**HABP2 (Factor VII-activating protease), Homo sapiens [Q14520]**

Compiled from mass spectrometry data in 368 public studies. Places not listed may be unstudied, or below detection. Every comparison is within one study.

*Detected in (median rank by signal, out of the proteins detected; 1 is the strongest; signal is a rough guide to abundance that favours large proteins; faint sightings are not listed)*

- surgical drain fluid; no. 200 of 1700 (1 study)
- drain fluid; no. 220 of 1500 (1 study)
- exhaled breath condensate; no. 93 of 270 (1 study)
- follicular fluid; no. 140 of 590 (2 studies, 110 to 170)
- synovial fluid; no. 140 of 400 (2 studies, 130 to 140)
- blood serum; no. 140 of 390 (25 studies, middle half 120 to 170)
- outer annulus fibrosus; no. 300 of 1500 (1 study)
- blood plasma; no. 150 of 360 (59 studies, middle half 120 to 170)
- amniotic fluid; no. 340 of 1700 (2 studies, 320 to 360)
- kidney perfusate; no. 150 of 310 (1 study)
- aortic valve; no. 590 of 3800 (1 study)
- wound fluid; no. 260 of 750 (1 study)
- seroma fluid; no. 140 of 210 (1 study)
- dermal interstitial fluid; no. 210 of 480 (1 study)
- exhaled breath condensate (Homo sapiens with Mycobacterium tuberculosis); no. 160 of 240 (1 study)
- cerebrospinal fluid; no. 290 of 820 (22 studies, middle half 250 to 410)
- blood plasma (Homo sapiens with Severe acute respiratory syndrome coronavirus 2); no. 180 of 290 (1 study)
- lymph node perfusate; no. 400 of 1500 (1 study)
- synovial membrane; no. 890 of 7000 (1 study)
- vitreous humor; no. 270 of 600 (4 studies, 190 to 330)
- mural thrombus; no. 500 of 1700 (1 study)
- nasal secretions; no. 480 of 1400 (1 study)
- aqueous humor; no. 360 of 740 (6 studies, 160 to 460)
- blood; no. 590 of 2000 (2 studies, 400 to 770)
- bronchoalveolar lavage fluid; no. 590 of 1800 (3 studies, 400 to 720)
- sonicate fluid; no. 600 of 1900 (2 studies, 440 to 760)
- leukocytes; no. 420 of 880 (1 study)
- carotid atherosclerotic plaque; no. 1000 of 4400 (1 study)
- colon goblet cells; no. 1400 of 6800 (1 study)
- liver spheroids; no. 1000 of 3600 (2 studies, 880 to 1200)
- bile; no. 780 of 2000 (2 studies, 650 to 910)
- WI-38 cells; no. 960 of 2500 (1 study)
- thoracic aorta; no. 1600 of 6800 (1 study)
- intervertebral disc (Homo sapiens with Mycobacterium tuberculosis); no. 740 of 1400 (1 study)
- pleura; no. 1500 of 5500 (1 study)
- ovary; no. 960 of 2300 (1 study)
- 3D bone model; no. 1200 of 3300 (1 study)
- hepatocyte spheroids; no. 1200 of 3400 (2 studies, 690 to 1800)
- mitral valve; no. 950 of 1900 (2 studies, 440 to 1500)
- liver metastasis; no. 2000 of 7000 (1 study)
- bone marrow plasma cells; no. 1300 of 2800 (1 study)
- breast; no. 2000 of 5900 (3 studies, 1500 to 2600)
- blood platelets; no. 1700 of 4100 (1 study)
- primary hepatocytes; no. 1900 of 5400 (2 studies, 1800 to 2000)
- muscle-tendon tissue; no. 1400 of 3000 (1 study)
- skull bone marrow; no. 1700 of 4300 (1 study)
- skin fibroblasts; no. 2100 of 6300 (2 studies, 2000 to 2200)
- tear fluid; no. 1400 of 3000 (3 studies, 1200 to 1600)
- right atrium; no. 1900 of 5200 (2 studies, 1400 to 2500)
- anus; no. 1400 of 2600 (1 study)
- KMS-34 cells; no. 1900 of 4700 (1 study)
- lung; no. 2100 of 5800 (5 studies, 660 to 2900)
- monocyte-derived macrophages; no. 2200 of 6300 (2 studies, 380 to 4000)
- heart; no. 1800 of 4200 (1 study)
- femoral artery; no. 1700 of 3600 (1 study)
- uterine fluid; no. 1400 of 2400 (1 study)
- melanoma; no. 2500 of 7300 (1 study)
- hepatocytes; no. 2100 of 5100 (3 studies, 2100 to 2600)
- vertebra; no. 2300 of 5700 (1 study)
- craniopharyngioma; no. 1800 of 3600 (1 study)
- pancreatic tumor; no. 2800 of 8200 (2 studies, 2700 to 2800)
- lung tumor; no. 2500 of 6800 (2 studies, 1300 to 3800)
- esophagus; no. 2400 of 6000 (1 study)
- fibroblastic foci; no. 1600 of 2700 (1 study)
- liver; no. 2200 of 4900 (9 studies, middle half 1900 to 2700)
- ovarian carcinoma; no. 2100 of 4400 (1 study)
- kidney; no. 1900 of 3700 (2 studies, 1400 to 2400)
- RPMI 8226 cells; no. 1800 of 3200 (2 studies, 850 to 2800)
- HPAF-II cells; no. 2300 of 4900 (1 study)
- skull; no. 2300 of 5100 (1 study)
- thrombus; no. 1600 of 2300 (1 study)
- THP-1 macrophages (Homo sapiens with Vaccinia virus); no. 2900 of 7200 (1 study)
- pelvis bone marrow; no. 2500 of 5500 (1 study)
- paraganglioma; no. 2000 of 3500 (1 study)
- LP-1 cells; no. 3100 of 8100 (1 study)
- placenta barrier model; no. 3000 of 7000 (1 study)
- CD4+CCR6+ T cells; no. 2500 of 5000 (1 study)
- HL-60 cells; no. 2700 of 5700 (1 study)
- gingival fibroblasts (Homo sapiens with Human alphaherpesvirus 1); no. 2600 of 5200 (1 study)
- left atrium; no. 2600 of 5300 (1 study)
- kidney tubulointerstitium; no. 3000 of 6800 (1 study)
- nasal mucosa; no. 2400 of 4000 (1 study)
- skin; no. 2400 of 4100 (4 studies, 1300 to 3200)
- MOLT-4 cells; no. 3000 of 6100 (1 study)
- OVCAR-8 cells; no. 3100 of 6600 (1 study)
- adrenal gland; no. 3100 of 6300 (1 study)
- cerebellum; no. 2500 of 3900 (1 study)
- peripheral blood leukemia cells; no. 3000 of 5600 (2 studies)
- HFF-1 cells; no. 3300 of 6500 (2 studies, 1300 to 5200)
- pancreatic neuroendocrine neoplasm; no. 3400 of 7000 (1 study)
- Kasumi-1 cells; no. 3200 of 5900 (1 study)
- THP-1 cells (Homo sapiens with Semliki Forest virus); no. 2900 of 4900 (1 study)
- left ventricle; no. 2900 of 5000 (3 studies, 2100 to 3200)
- THP-1 macrophages; no. 3200 of 6000 (2 studies, 2100 to 4200)
- ovarian tumor; no. 3500 of 7300 (3 studies, 2600 to 3700)
- LS180 cells; no. 4400 of 11000 (1 study)
- HAP1 cells; no. 3500 of 7100 (2 studies, 2300 to 4800)
- Panc 10.05 cells; no. 3100 of 5500 (1 study)
- HepG2 cells; no. 4000 of 8900 (2 studies, 3400 to 4500)
- OPM-2 cells; no. 3800 of 8100 (1 study)
- Burkitt lymphoma tumor; no. 2900 of 4900 (1 study)
- colon; no. 2900 of 4800 (3 studies, 290 to 2900)
- granulosa cells; no. 3200 of 5700 (1 study)
- interventricular septum; no. 3100 of 5400 (1 study)
- right atrial appendage; no. 2700 of 3900 (1 study)
- iPSC-derived neurons; no. 3500 of 6600 (1 study)
- urinary bladder; no. 2900 of 4600 (1 study)
- MDA-MB-468 cells; no. 4500 of 11000 (1 study)
- peripheral blood AML blasts; no. 3300 of 5500 (1 study)
- naive T cells; no. 3200 of 5400 (1 study)
- fibroblasts (Homo sapiens with Murine respirovirus); no. 3800 of 7300 (1 study)
- RKO cells; no. 3200 of 5200 (1 study)
- transplanted colon organoids; no. 3000 of 4700 (1 study)
- U937 cells; no. 2900 of 4400 (1 study)
- memory T cells; no. 3400 of 5500 (1 study)
- hepatic stellate cells; no. 3600 of 6400 (1 study)
- ME-1 cells; no. 3500 of 5800 (1 study)
- metastatic pancreatic ductal adenocarcinoma tumor; no. 3800 of 7000 (1 study)
- pelvis; no. 3400 of 5400 (1 study)
- ML-2 cells; no. 3600 of 5800 (1 study)
- vertebra bone marrow; no. 3500 of 5400 (1 study)
- head and neck squamous cell carcinoma tumor; no. 4500 of 9200 (1 study)
- fibroblasts; no. 4100 of 7300 (1 study)
- dermal fibroblasts; no. 3700 of 5900 (1 study)
- valve interstitial cells; no. 4200 of 7600 (1 study)
- HPNE cells; no. 3400 of 4900 (1 study)
- MIA PaCa-2 cells; no. 3600 of 5500 (2 studies, 3200 to 4000)
- K029A cells; no. 4000 of 6600 (1 study)
- pancreatic stroma; no. 3600 of 5300 (1 study)
- Ramos cells; no. 4100 of 6600 (1 study)
- HUVEC; no. 4200 of 6800 (2 studies, 2200 to 6200)
- anterior lens capsule; no. 3800 of 5500 (1 study)
- 1321N1 cells; no. 5400 of 11000 (1 study)
- KG-1 cells; no. 4000 of 6000 (1 study)
- BJ-5ta cells; no. 4200 of 6400 (1 study)
- JJN-3 cells; no. 4900 of 8400 (1 study)
- tumor; no. 4300 of 6200 (1 study)
- Huh7 cells; no. 4900 of 8200 (3 studies, 4200 to 5200)
- SH-SY5Y cells; no. 5100 of 8400 (1 study)
- colorectal tumor; no. 5600 of 10000 (1 study)
- lymphoma cell lines; no. 5400 of 9100 (1 study)
- HEK293T cells; no. 5300 of 8600 (3 studies, 540 to 5500)
- NALM-6 cells; no. 5200 of 8100 (1 study)
- medulloblastoma; no. 4900 of 7200 (1 study)
- iPSC-derived cardiomyocytes; no. 5300 of 8500 (2 studies, 4100 to 6600)
- cultured cancer cells; no. 5400 of 8300 (1 study)
- blood outgrowth endothelial cells; no. 5600 of 8300 (1 study)
- endothelial colony forming cells; no. 5600 of 8300 (1 study)
- KCNR cells; no. 5800 of 8700 (1 study)
- NCI-H660 cells; no. 6200 of 9500 (1 study)
- SK-MEL-28 cells; no. 7300 of 11000 (1 study)

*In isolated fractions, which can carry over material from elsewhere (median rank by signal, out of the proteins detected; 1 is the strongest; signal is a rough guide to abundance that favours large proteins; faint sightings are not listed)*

- iPSC-derived cardiomyocytes, culture medium; no. 52 of 1500 (1 study)
- blood serum, pH 11 aqueous phase fraction; no. 22 of 180 (1 study)
- hippocampus, RIPA buffer extract; no. 170 of 4200 (1 study)
- blood serum, depleted of abundant proteins; no. 74 of 580 (14 studies, middle half 70 to 94)
- blood plasma, bead-enriched proteins; no. 50 of 240 (1 study)
- ascites, depleted of abundant proteins; no. 70 of 420 (1 study)
- pericardial fluid, depleted of abundant proteins; no. 67 of 380 (1 study)
- blood plasma, extracellular vesicles (Homo sapiens with Leishmania infantum); no. 61 of 300 (1 study)
- blood plasma, depleted of abundant proteins; no. 89 of 640 (28 studies, middle half 76 to 100)
- blood plasma, depleted of abundant proteins (Homo sapiens with Salmonella enterica); no. 78 of 350 (1 study)
- synovial fluid, depleted of abundant proteins; no. 82 of 350 (1 study)
- kidney machine perfusate, depleted of abundant proteins; no. 110 of 600 (1 study)
- HepaRG cells, culture medium; no. 76 of 260 (1 study)
- ascites, extracellular vesicles; no. 230 of 2400 (2 studies, 18 to 440)
- amniotic fluid, depleted of abundant proteins (Homo sapiens with Human cytomegalovirus); no. 150 of 960 (1 study)
- aqueous humor, depleted of abundant proteins; no. 150 of 530 (1 study)
- aorta, anion exchange late peak; no. 240 of 1200 (1 study)
- breast adipose tissue, extracellular vesicles; no. 430 of 2300 (1 study)
- cerebrospinal fluid, bead-enriched fraction; no. 440 of 1500 (1 study)
- HEK293T cells, extracellular vesicles; no. 820 of 4200 (1 study)
- ASC52telo cells, extracellular vesicles; no. 780 of 3700 (1 study)
- hippocampus, lysis buffer extract; no. 860 of 4300 (1 study)
- virions (Zaire ebolavirus with Homo sapiens); no. 850 of 3300 (1 study)
- retina, lysis buffer extract; no. 1000 of 4400 (1 study)
- plasma cells, cell surface; no. 990 of 3500 (1 study)
- iPSC-derived cardiac fibroblast matrix, decellularized extracellular matrix; no. 1600 of 5700 (1 study)

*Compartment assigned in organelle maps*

- cytosol (UniProt gives secreted); NCI-H2009 cells

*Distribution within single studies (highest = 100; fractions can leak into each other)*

- haematopoietic and lymphoid cancer cell lines 100, bone cancer cell lines 43, liver cancer cell lines 27, biliary tract cancer cell lines 24, down to thyroid cancer cells 1
- Kupffer cells 100, hepatocytes 63, hepatic stellate cells 16, liver sinusoidal endothelial cells 3
- HL-60 cells 100, Kasumi-1 cells 73, ME-1 cells 60, ML-2 cells 59, down to PL-21 cells 12
- ALL-PO cells 100, MN-60 cells 90, Kasumi-10 cells 77, NALM-6 cells 75, down to PEER cells 43
- stromal vascular fraction 100, white adipose tissue 20
- PLC/PRF/5 cells 100, SNU-387 cells 51, HuH-1 cells 40, SNU-182 cells 38, down to Huh7 cells 20
- Panc 10.05 cells 100, SW1990 cells 26, HPAC cells 19, MIA PaCa-2 cells 4
- PLC/PRF/5 cells 100, SNU-387 cells 51, PH5CM-LTb1 cells 44, PH5CH-LTm cells 41, down to Huh7 cells 20
- NCI-H1437 cells culture medium 100, NCI-H23 cells culture medium 86, NCI-H1975 cells culture medium 41
- fractions of blood plasma: extracellular vesicles 100, whole 66, depleted of abundant proteins 31

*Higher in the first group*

- severe calcific aortic stenosis vs non-stenotic controls [aortic valve tissue from human patients]: 3.2× (n=9)
- EBV infection (28 days) vs uninfected [primary B cells isolated from human peripheral blood and cultured]: 4.2× (n=3)
- subarachnoid hemorrhage vs control [cerebrospinal fluid from human patients]: 2× (n=4)
- Torin plus CK2 inhibitor vs Torin alone [cultured human cells (FamC set)]: 1.4× (n=4)
- Torin plus ATR inhibitor vs Torin alone [cultured human cells (FamC set)]: 1.4× (n=4)
- Torin vs DMSO [cultured human cells (FamB set)]: 1.7× (n=4)
- ATTR amyloidosis vs AL amyloidosis [formalin-fixed paraffin-embedded endomyocardial biopsies from human heart]: 1.9× (n=28)
- PRMT6 knockout vs none, both in JMJD5 knockout cells [human HepG2 cells]: 2.1× (n=3)
- Torin2 (24 h) vs DMSO [human HMC3 microglial cells]: 1.9× (n=3)
- 10 mM FAC vs untreated [human Huh7 hepatoma cells]: 1.6× (n=4)
- 10 mM FAC with copper vs untreated [human Huh7 hepatoma cells]: 1.6× (n=4)
- aneurysm tissue without thrombus vs control aorta [infrarenal abdominal aorta tissue from human adults]: 5× (n=5)
- day 17 of differentiation vs day 0 [human induced pluripotent stem cells differentiated into keratinocytes in culture]: quantified only in Day 17 (n=5)
- day 7 of differentiation vs day 0 iPSCs [human Ff-I01 iPSCs differentiated into hepatocyte-like cells in 2D culture]: 1.6× (n=3)
- day 9 of differentiation vs day 0 iPSCs [human Ff-I01 iPSCs differentiated into hepatocyte-like cells in 2D culture]: 11× (n=3)
- day 11 of differentiation vs day 0 iPSCs [human Ff-I01 iPSCs differentiated into hepatocyte-like cells in 2D culture]: 60× (n=3)
- day 13 of differentiation vs day 0 iPSCs [human Ff-I01 iPSCs differentiated into hepatocyte-like cells in 2D culture]: 38× (n=3); this study has 2 more such comparisons
- imatinib-resistant ImR vs parental K562, both drug-free [human K562 chronic myeloid leukemia cells and their imatinib-resistant derivative ImR]: 3.9× (n=4)
- E14 (1 µM, 18 h) vs DMSO [human MM.1S multiple myeloma cells]: 1.9× (n=4)
- ONECUT2 induction with doxycycline vs uninduced [human NCI-H510 small cell lung cancer cells with doxycycline-inducible ONECUT2]: 5.1× (n=4)
- BCL2 inhibitor (72 h) vs DMSO [human high-grade serous ovarian cancer cells]: 2.2× (n=3)
- periprosthetic joint infection vs non-infectious arthroplasty failure [sonicate fluid from arthroplasty components removed at revision surgery from people]: 2× (n=24)
- MZ1-resistant vs parental [human SUM159 breast cancer cells]: 7.1× (n=4)
- MVA infection (4 h) vs mock-infected (4 h) [PMA-differentiated human THP-1 macrophages]: 2× (n=2)
- MVA infection (12 h) vs mock-infected (12 h) [PMA-differentiated human THP-1 macrophages]: 3.5× (n=2)
- MVA infection with cytosine arabinoside (12 h) vs mock-infected (12 h) [PMA-differentiated human THP-1 macrophages]: 3.4× (n=2)
- heat-inactivated MVA (12 h) vs mock-infected (12 h) [PMA-differentiated human THP-1 macrophages]: 1.9× (n=2)
- CKD stage 5 vs healthy controls [urine of adult people]: 140× (n=6)
- CKD stage 5 vs CKD stage 1 [urine of adult people]: 47× (n=9)
- recipients 4 weeks after transplantation vs donors before transplantation [urine of people in living kidney transplantation]: 2.9× (n=23)
- reconditioning with whole blood vs decellularized [tissue-engineered human veins]: 5× (n=15)

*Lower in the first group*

- bacterial infection vs viral infection [blood plasma of children, depleted of 12 abundant proteins]: 1.6× (n=38)
- 1 month after liposomal amphotericin B treatment vs active disease before treatment [plasma-derived extracellular vesicles from patients with visceral leishmaniasis]: 2.2× (n=3, technical repeats)
- 3 months after liposomal amphotericin B treatment vs active disease before treatment [plasma-derived extracellular vesicles from patients with visceral leishmaniasis]: 2× (n=3, technical repeats)
- 3 months postpartum vs third trimester of pregnancy [serum from mothers in a mother-infant cohort]: 1.8× (n=22)
- triple-negative breast tumor vs matched adjacent non-tumor tissue [surgically resected breast tissue from patients with triple-negative breast cancer]: 2.4× (n=9)
- 0.1% blood spike-in vs no blood [cerebrospinal fluid from human donors]: 2× (n=4)
- colon tumour vs non-tumour mucosa [extracellular vesicles isolated from the interstitium of human colon tissue]: 2.3× (n=10)
- 5 µM tebufenpyrad (24 h) vs DMSO solvent control [culture medium of differentiated human HepaRG cells]: 19× (n=3)
- 10 µM tebufenpyrad (24 h) vs DMSO solvent control [culture medium of differentiated human HepaRG cells]: 20× (n=3)
- 10 µM tebufenpyrad vs DMSO solvent control, 4 h [culture medium of differentiated human HepaRG cells]: 3.5× (n=3)
- 10 µM tebufenpyrad vs DMSO solvent control, 24 h [culture medium of differentiated human HepaRG cells]: 3.6× (n=3)
- serum-free substitute vs fetal bovine serum at seeding, 1 week culture [3D spheroids of primary human hepatocytes]: 2.2× (n=4)
- serum-free substitute vs fetal bovine serum at seeding, 2 weeks culture [3D spheroids of primary human hepatocytes]: 3.9× (n=4)
- serum-free substitute vs fetal bovine serum at seeding, 3 weeks culture [3D spheroids of primary human hepatocytes]: 7.5× (n=4)
- Inflachromene (5 days) vs untreated [proliferative early-passage human IMR90 lung fibroblasts]: quantified only in untreated (n=3)
- iPSC 201B7 vs parental dermal fibroblasts [human induced pluripotent stem cells 201B7 vs human dermal fibroblasts HDF1388 in culture]: quantified only in Fibroblasts (n=3)
- chronic BRAF-inhibitor resistant vs parental, both DMSO-treated [human K029A melanoma cells]: 1.5× (n=3)
- M1 macrophages vs monocytes [monocyte-derived myeloid cells from healthy human blood donors vs monocytes from healthy human blood donors]: 5.6× (n=3)
- differentiation for 10 days vs undifferentiated, wild type [human SH-SY5Y neuroblastoma cells]: 1.5× (n=3)

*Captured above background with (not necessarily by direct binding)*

- UV photo-crosslinked vs non-crosslinked [human serum proteins bound to EndoTAG-1 liposomes]: 10× (n=6, technical repeats)
- nanoparticle set A enrichment vs no nanoparticles [human cerebrospinal fluid peptides in the flow-through of mixed-mode anion exchange glycopeptide enrichment]: 9× (n=2)

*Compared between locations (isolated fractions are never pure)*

- anion exchange late peak vs protein extract [guanidine-HCl extracts of thoracic aortic aneurysm tissue from patients]: 17× higher (n=3)
- anion exchange late peak vs early peak [guanidine-HCl extracts of thoracic aortic aneurysm tissue from patients]: 5.9× higher (n=3)
- extracellular vesicles vs input CSF [Homo sapiens cerebrospinal fluid]: 2.5× lower (n=2, technical repeats)
- HLE cells vs PH5CH hepatocytes [Homo sapiens]: 1.5× higher (n=3)
- liver sinusoidal endothelial cells vs hepatocytes [Homo sapiens]: 15× lower (n=3)
- skull vs pelvis [Homo sapiens]: 1.5× higher (n=15)
- subacromial bursa vs supraspinatus tendon [Homo sapiens]: 1.8× lower (n=7)
- synovial fluid vs blood plasma [Homo sapiens]: 1.5× lower (n=9)
- whole adipose tissue vs stromal vascular fraction [Homo sapiens]: 4.7× lower (n=7)

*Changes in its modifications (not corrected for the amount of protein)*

- K173 acetylation (Q14520): KANSL2 knockout vs wild type [human JJN3 multiple myeloma cells]: 1.5× lower (n=4)